== Mus musculus Birc7 (Baculoviral IAP repeat-containing protein 7) ==

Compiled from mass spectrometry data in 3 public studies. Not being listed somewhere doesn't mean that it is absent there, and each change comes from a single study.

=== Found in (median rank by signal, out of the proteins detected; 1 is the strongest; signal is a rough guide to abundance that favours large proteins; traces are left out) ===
lens fiber cells — rank 930 of 2300 (1 study)
lens — rank 1700 of 3100 (2 studies, 1400 to 1900)

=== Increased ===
postnatal day 1 vs embryonic day 15.5, wild type [whole lenses of postnatal day 1 C57BL/6J mice vs whole lenses of embryonic day 15.5 C57BL/6J mice]: 1.8x (n=3)
postnatal day 30 vs postnatal day 1, wild type [whole lenses of postnatal day 30 C57BL/6J mice vs whole lenses of postnatal day 1 C57BL/6J mice]: 2x (n=3)

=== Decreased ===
K6W-Ub transgenic vs wild type, at postnatal day 1 [whole lenses of postnatal day 1 C57BL/6J mice]: 2.1x (n=3)